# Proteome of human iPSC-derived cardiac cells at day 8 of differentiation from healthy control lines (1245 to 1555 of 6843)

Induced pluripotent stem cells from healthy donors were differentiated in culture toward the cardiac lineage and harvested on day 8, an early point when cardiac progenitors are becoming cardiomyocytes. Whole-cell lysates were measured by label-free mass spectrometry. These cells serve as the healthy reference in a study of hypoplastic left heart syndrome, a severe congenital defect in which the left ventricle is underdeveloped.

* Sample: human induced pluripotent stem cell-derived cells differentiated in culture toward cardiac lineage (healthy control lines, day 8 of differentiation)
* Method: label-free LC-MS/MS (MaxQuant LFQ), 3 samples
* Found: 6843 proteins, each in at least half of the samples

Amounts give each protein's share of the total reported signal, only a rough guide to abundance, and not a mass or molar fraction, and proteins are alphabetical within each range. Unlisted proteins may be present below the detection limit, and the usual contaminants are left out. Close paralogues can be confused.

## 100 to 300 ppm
* CCDC47 (PAT complex subunit CCDC47)
* CDK11B (Cyclin-dependent kinase 11B)
* CPSF7 (Cleavage and polyadenylation specificity factor subunit 7)
* DHCR7 (7-dehydrocholesterol reductase)
* EIF6 (Eukaryotic translation initiation factor 6)
* LARP1 (La-related protein 1)
* PPP2R2A (Serine/threonine-protein phosphatase 2A 55 kDa regulatory subunit B alpha isoform)
* RAB13 (Ras-related protein Rab-13)
* SDHB (Succinate dehydrogenase [ubiquinone] iron-sulfur subunit, mitochondrial)
* SERPINE2 (Glia-derived nexin)
* SMYD1 (Histone-lysine N-methyltransferase SMYD1)
* SRI (Sorcin)
* SURF4 (Surfeit locus protein 4)
* TBL3 (Transducin beta-like protein 3)
* TFAM (Transcription factor A, mitochondrial)
* TMSB10 (Thymosin beta-10)
* TRA2A (Transformer-2 protein homolog alpha)
* TUBB4A (Tubulin beta-4A chain)
* TXNL1 (Thioredoxin-like protein 1)
* UTP15 (U3 small nucleolar RNA-associated protein 15 homolog)

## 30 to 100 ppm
* AAAS (Aladin)
* ABHD10 (Palmitoyl-protein thioesterase ABHD10, mitochondrial)
* ACAD9 (Complex I assembly factor ACAD9, mitochondrial)
* ACADSB (Short/branched chain specific acyl-CoA dehydrogenase, mitochondrial)
* ACO1 (Cytoplasmic aconitate hydratase)
* ACOT9 (Acyl-coenzyme A thioesterase 9, mitochondrial)
* ACP1 (Low molecular weight phosphotyrosine protein phosphatase)
* ACTL6A (Actin-like protein 6A)
* ACTR1A (Alpha-centractin)
* ACTR1B (Beta-centractin)
* ADSS2 (Adenylosuccinate synthetase isozyme 2)
* AHCTF1 (Protein ELYS)
* AHSA1 (Activator of 90 kDa heat shock protein ATPase homolog 1)
* ANKRD35 (Ankyrin repeat domain-containing protein 35)
* AP2A2 (AP-2 complex subunit alpha-2)
* AP3D1 (AP-3 complex subunit delta-1)
* AQR (RNA helicase aquarius)
* ARHGEF2 (Rho guanine nucleotide exchange factor 2)
* ARID1A (AT-rich interactive domain-containing protein 1A)
* ARID3A (AT-rich interactive domain-containing protein 3A)
* ARID3B (AT-rich interactive domain-containing protein 3B)
* ARL6IP5 (PRA1 family protein 3)
* ARL8B (ADP-ribosylation factor-like protein 8B)
* ATP5MK (ATP synthase F(0) complex subunit k, mitochondrial)
* ATP6V1B2 (V-type proton ATPase subunit B, brain isoform)
* ATXN2L (Ataxin-2-like protein)
* BAG6 (Large proline-rich protein BAG6)
* BAX (Apoptosis regulator BAX)
* BCAS2 (Pre-mRNA-splicing factor SPF27)
* BCKDHA (2-oxoisovalerate dehydrogenase subunit alpha, mitochondrial)
* BMS1 (Ribosome biogenesis protein BMS1 homolog)
* BRCA2 (Breast cancer type 2 susceptibility protein)
* BRD4 (Bromodomain-containing protein 4)
* BTF3L4 (Transcription factor BTF3 homolog 4)
* CARM1 (Histone-arginine methyltransferase CARM1)
* CHD1 (Chromodomain-helicase-DNA-binding protein 1)
* CHERP (Calcium homeostasis endoplasmic reticulum protein)
* CIAPIN1 (Anamorsin)
* CLPX (ATP-dependent clpX-like chaperone, mitochondrial)
* CLTA (Clathrin light chain A)
* CLU (Clusterin)
* COL1A1 (Collagen alpha-1(I) chain)
* COL5A1 (Collagen alpha-1(V) chain)
* COL6A1 (Collagen alpha-1(VI) chain)
* COPG2 (Coatomer subunit gamma-2)
* COPS4 (COP9 signalosome complex subunit 4)
* COTL1 (Coactosin-like protein)
* CPNE1 (Copine-1)
* CPSF1 (Cleavage and polyadenylation specificity factor subunit 1)
* CPSF2 (Cleavage and polyadenylation specificity factor subunit 2)
* CPSF3 (Cleavage and polyadenylation specificity factor subunit 3)
* CRIP2 (Cysteine-rich protein 2)
* CRKL (Crk-like protein)
* CRMP1 (Dihydropyrimidinase-related protein 1)
* CSNK1A1 (Casein kinase I isoform alpha)
* CSNK2A2 (Casein kinase II subunit alpha')
* CTNNBL1 (Beta-catenin-like protein 1)
* CTSB (Cathepsin B)
* CUL1 (Cullin-1)
* CUL4A (Cullin-4A)
* CXADR (Coxsackievirus and adenovirus receptor)
* CYB5A (Cytochrome b5)
* CYB5R1 (NADH-cytochrome b5 reductase 1)
* CYRIB (CYFIP-related Rac1 interactor B)
* DARS2 (Aspartate--tRNA ligase, mitochondrial)
* DAZAP1 (DAZ-associated protein 1)
* DDX24 (ATP-dependent RNA helicase DDX24)
* DDX47 (Probable ATP-dependent RNA helicase DDX47)
* DDX54 (ATP-dependent RNA helicase DDX54)
* DHX30 (ATP-dependent RNA helicase DHX30)
* DIABLO (Diablo IAP-binding mitochondrial protein)
* DNAJC10 (DnaJ homolog subfamily C member 10)
* DNAJC11 (DnaJ homolog subfamily C member 11)
* DNMT1 (DNA (cytosine-5)-methyltransferase 1)
* DTYMK (Thymidylate kinase)
* DYNC1I2 (Cytoplasmic dynein 1 intermediate chain 2)
* DYSF (Dysferlin)
* ECE1 (Endothelin-converting enzyme 1)
* ECI2 (Enoyl-CoA delta isomerase 2)
* EEA1 (Early endosome antigen 1)
* EIF2A (Eukaryotic translation initiation factor 2A)
* EIF3G (Eukaryotic translation initiation factor 3 subunit G)
* EIF3K (Eukaryotic translation initiation factor 3 subunit K)
* ELOB (Elongin-B)
* EMILIN1 (EMILIN-1)
* ENAH (Protein enabled homolog)
* EPB41 (Protein 4.1)
* ERGIC1 (Endoplasmic reticulum-Golgi intermediate compartment protein 1)
* ETF1 (Eukaryotic peptide chain release factor subunit 1)
* EXOC4 (Exocyst complex component 4)
* FADS2 (Acyl-CoA 6-desaturase)
* FAF2 (FAS-associated factor 2)
* FAHD1 (Oxaloacetate tautomerase FAHD1, mitochondrial)
* FBN2 (Fibrillin-2)
* FLII (Protein flightless-1 homolog)
* FTO (Alpha-ketoglutarate-dependent dioxygenase FTO)
* GATC (Glutamyl-tRNA(Gln) amidotransferase subunit C, mitochondrial)
* GEMIN5 (Gem-associated protein 5)
* GET3 (ATPase GET3)
* GFM1 (Elongation factor G, mitochondrial)
* GLDC (Glycine dehydrogenase (decarboxylating), mitochondrial)
* GLOD4 (Glyoxalase domain-containing protein 4)
* GNG5 (Guanine nucleotide-binding protein G(I)/G(S)/G(O) subunit gamma-5)
* GOLGB1 (Golgin subfamily B member 1)
* GPX8 (Probable glutathione peroxidase 8)
* GRPEL1 (GrpE protein homolog 1, mitochondrial)
* GRSF1 (G-rich sequence factor 1)
* GSTK1 (Glutathione S-transferase kappa 1)
* GTF2H2C/GTF2H2 (General transcription factor IIH subunit 2-like protein)
* GTF3C5 (General transcription factor 3C polypeptide 5)
* H0YHG0 (DnaJ homolog subfamily C member 14)
* HAPLN1 (Hyaluronan and proteoglycan link protein 1)
* HAT1 (Histone acetyltransferase type B catalytic subunit)
* HM13 (Signal peptide peptidase)
* HMGCS1 (Hydroxymethylglutaryl-CoA synthase, cytoplasmic)
* HSDL1 (Inactive hydroxysteroid dehydrogenase-like protein 1)
* HTATSF1 (17S U2 SnRNP complex component HTATSF1)
* IDE (Insulin-degrading enzyme)
* IDH3B (Isocitrate dehydrogenase [NAD] subunit beta, mitochondrial)
* IKBIP (Inhibitor of nuclear factor kappa-B kinase-interacting protein)
* ILK (Scaffold protein ILK)
* KIF2A (Kinesin-like protein KIF2A)
* LAMB2 (Laminin subunit beta-2)
* LAMP2 (Lysosome-associated membrane glycoprotein 2)
* LAS1L (Ribosomal biogenesis protein LAS1L)
* LIN7C (Protein lin-7 homolog C)
* LLGL1 (Lethal(2) giant larvae protein homolog 1)
* LPCAT1 (Lysophosphatidylcholine acyltransferase 1)
* LRBA (Lipopolysaccharide-responsive and beige-like anchor protein)
* LSM8 (U6 snRNA-associated Sm-like protein LSm8)
* LYPLA2 (Acyl-protein thioesterase 2)
* MAP4K4 (Mitogen-activated protein kinase kinase kinase kinase 4)
* MCCC2 (Methylcrotonoyl-CoA carboxylase beta chain, mitochondrial)
* MDC1 (Mediator of DNA damage checkpoint protein 1)
* MESD (LRP chaperone MESD)
* METAP1 (Methionine aminopeptidase 1)
* MIA3 (Transport and Golgi organization protein 1 homolog)
* MMUT (Methylmalonyl-CoA mutase, mitochondrial)
* MOV10 (Helicase MOV-10)
* MPST (3-mercaptopyruvate sulfurtransferase)
* MRPL19 (Large ribosomal subunit protein bL19m)
* MRPL37 (Large ribosomal subunit protein mL37)
* MRPL39 (Large ribosomal subunit protein mL39)
* MRPS27 (Small ribosomal subunit protein mS27)
* MSI1 (RNA-binding protein Musashi homolog 1)
* MTA1 (Metastasis-associated protein MTA1)
* MTA2 (Metastasis-associated protein MTA2)
* MTDH (Protein LYRIC)
* MTPN (Myotrophin)
* MTX2 (Metaxin-2)
* MYO1D (Unconventional myosin-Id)
* NAE1 (NEDD8-activating enzyme E1 regulatory subunit)
* NCSTN (Nicastrin)
* NDUFA10 (NADH dehydrogenase [ubiquinone] 1 alpha subcomplex subunit 10, mitochondrial)
* NDUFA13 (NADH dehydrogenase [ubiquinone] 1 alpha subcomplex subunit 13)
* NDUFAB1 (Acyl carrier protein, mitochondrial)
* NDUFAF4 (NADH dehydrogenase [ubiquinone] 1 alpha subcomplex assembly factor 4)
* NDUFB10 (NADH dehydrogenase [ubiquinone] 1 beta subcomplex subunit 10)
* NEK9 (Serine/threonine-protein kinase Nek9)
* NELFB (Negative elongation factor B)
* NIFK (MKI67 FHA domain-interacting nucleolar phosphoprotein)
* NOC3L (Nucleolar complex protein 3 homolog)
* NOL11 (Nucleolar protein 11)
* NPLOC4 (Nuclear protein localization protein 4 homolog)
* NPM3 (Nucleoplasmin-3)
* NPTN (Neuroplastin)
* NRP2 (Neuropilin-2)
* NT5DC2 (5'-nucleotidase domain-containing protein 2)
* NUCKS1 (Nuclear ubiquitous casein and cyclin-dependent kinase substrate 1)
* NUDCD1 (NudC domain-containing protein 1)
* NUDT11 (Diphosphoinositol polyphosphate phosphohydrolase 3-beta)
* NUP188 (Nucleoporin NUP188)
* NUP85 (Nuclear pore complex protein Nup85)
* NUP88 (Nuclear pore complex protein Nup88)
* OBSCN (Obscurin)
* OCIAD1 (OCIA domain-containing protein 1)
* OGA (Protein O-GlcNAcase)
* P3H1 (Prolyl 3-hydroxylase 1)
* PAFAH1B1 (Platelet-activating factor acetylhydrolase IB subunit beta)
* PALS2 (Protein PALS2)
* PARVA (Alpha-parvin)
* PC (Pyruvate carboxylase, mitochondrial)
* PCCA (Propionyl-CoA carboxylase alpha chain, mitochondrial)
* PDLIM7 (PDZ and LIM domain protein 7)
* PDXK (Pyridoxal kinase)
* PHIP (PH-interacting protein)
* PLAA (Phospholipase A-2-activating protein)
* POGZ (Pogo transposable element with ZNF domain)
* POLDIP2 (Polymerase delta-interacting protein 2)
* POLDIP3 (Polymerase delta-interacting protein 3)
* PPAT (Amidophosphoribosyltransferase)
* PPP2R5D (Serine/threonine-protein phosphatase 2A 56 kDa regulatory subunit delta isoform)
* PPP6R2 (Serine/threonine-protein phosphatase 6 regulatory subunit 2)
* PPP6R3 (Serine/threonine-protein phosphatase 6 regulatory subunit 3)
* PPT1 (Palmitoyl-protein thioesterase 1)
* PRCP (Lysosomal Pro-X carboxypeptidase)
* PRKAG1 (5'-AMP-activated protein kinase subunit gamma-1)
* PRKAR1A (cAMP-dependent protein kinase type I-alpha regulatory subunit)
* PRP4K (Serine/threonine-protein kinase PRP4 homolog)
* PRPF3 (U4/U6 small nuclear ribonucleoprotein Prp3)
* PRPF4 (U4/U6 small nuclear ribonucleoprotein Prp4)
* PSMA2 (Proteasome subunit alpha type-2)
* PSMB2 (Proteasome subunit beta type-2)
* PTPN13 (Tyrosine-protein phosphatase non-receptor type 13)
* PWP2 (Periodic tryptophan protein 2 homolog)
* PYGL (Glycogen phosphorylase, liver form)
* PYGM (Glycogen phosphorylase, muscle form)
* QPRT (Nicotinate-nucleotide pyrophosphorylase [carboxylating])
* RAB18 (Ras-related protein Rab-18)
* RAC1 (Ras-related C3 botulinum toxin substrate 1)
* RAE1 (mRNA export factor RAE1)
* RAVER1 (Ribonucleoprotein PTB-binding 1)
* RBFOX2 (RNA binding protein fox-1 homolog 2)
* RBM10 (RNA-binding protein 10)
* RBM12B (RNA-binding protein 12B)
* RBM15 (RNA-binding protein 15)
* RBM28 (RNA-binding protein 28)
* RBPMS (RNA-binding protein with multiple splicing)
* RDH11 (Retinol dehydrogenase 11)
* RDX (Radixin)
* RFC2 (Replication factor C subunit 2)
* RFC3 (Replication factor C subunit 3)
* RHOT2 (Mitochondrial Rho GTPase 2)
* RNPS1 (RNA-binding protein with serine-rich domain 1)
* RO60 (RNA-binding protein RO60)
* RPS10 (Small ribosomal subunit protein eS10)
* RPS29 (Small ribosomal subunit protein uS14)
* RPS6KA1 (Ribosomal protein S6 kinase alpha-1)
* RRP1 (Ribosomal RNA processing protein 1 homolog A)
* RTN3 (Reticulon-3)
* SARS2 (Serine--tRNA ligase, mitochondrial)
* SCCPDH (Saccharopine dehydrogenase-like oxidoreductase)
* SCRIB (Protein scribble homolog)
* SCRN1 (Secernin-1)
* SCUBE3 (Signal peptide, CUB and EGF-like domain-containing protein 3)
* SDCBP (Syntenin-1)
* SEC22B (Vesicle-trafficking protein SEC22b)
* SEC23A (Protein transport protein Sec23A)
* SEC23IP (SEC23-interacting protein)
* SEH1L (Nucleoporin SEH1)
* SF1 (Splicing factor 1)
* SF3A2 (Splicing factor 3A subunit 2)
* SGPL1 (Sphingosine-1-phosphate lyase 1)
* SIN3A (Paired amphipathic helix protein Sin3a)
* SKIC8 (Superkiller complex protein 8)
* SKP1 (S-phase kinase-associated protein 1)
* SLIT3 (Slit homolog 3 protein)
* SMARCC2 (SWI/SNF complex subunit SMARCC2)
* SMARCE1 (SWI/SNF-related matrix-associated actin-dependent regulator of chromatin subfamily E member 1)
* SNRPE (Small nuclear ribonucleoprotein E)
* SNRPG/SNRPGP15 (Small nuclear ribonucleoprotein G)
* SNX3 (Sorting nexin-3)
* SORD (Sorbitol dehydrogenase)
* SPCS3 (Signal peptidase complex subunit 3)
* SRC (Proto-oncogene tyrosine-protein kinase Src)
* SRM (Spermidine synthase)
* SRPRB (Signal recognition particle receptor subunit beta)
* SRSF5 (Serine/arginine-rich splicing factor 5)
* SUPT5H (Transcription elongation factor SPT5)
* SUPT6H (Transcription elongation factor SPT6)
* TBCD (Tubulin-specific chaperone D)
* TBRG4 (FAST kinase domain-containing protein 4)
* TIAL1 (Nucleolysin TIAR)
* TIMM50 (Mitochondrial import inner membrane translocase subunit TIM50)
* TM9SF2 (Transmembrane 9 superfamily member 2)
* TM9SF3 (Transmembrane 9 superfamily member 3)
* TMEM63B (Mechanosensitive cation channel TMEM63B)
* TMEM97 (Sigma intracellular receptor 2)
* TNC (Tenascin)
* TOMM20 (Mitochondrial import receptor subunit TOM20 homolog)
* TOMM22 (Mitochondrial import receptor subunit TOM22 homolog)
* TOR1AIP1 (Torsin-1A-interacting protein 1)
* TRIOBP (TRIO and F-actin-binding protein)
* TUBB2A (Tubulin beta-2A chain)
* TUBB3 (Tubulin beta-3 chain)
* TXNDC17 (Thioredoxin domain-containing protein 17)
* UBE2M (NEDD8-conjugating enzyme Ubc12)
* UBE2V1 (Ubiquitin-conjugating enzyme E2 variant 1)
* VPS29 (Vacuolar protein sorting-associated protein 29)
* WDR3 (WD repeat-containing protein 3)
* WDR43 (WD repeat-containing protein 43)
* WLS (Protein wntless homolog)
* XPNPEP1 (Xaa-Pro aminopeptidase 1)
* XPOT (Exportin-T)
* YLPM1 (YLP motif-containing protein 1)
* YTHDC1 (YTH domain-containing protein 1)
* ZC3HAV1 (Zinc finger CCCH-type antiviral protein 1)
* ZMPSTE24 (CAAX prenyl protease 1 homolog)
* ZNF207 (BUB3-interacting and GLEBS motif-containing protein ZNF207)
* ZNF512 (Zinc finger protein 512)
* ZYX (Zyxin)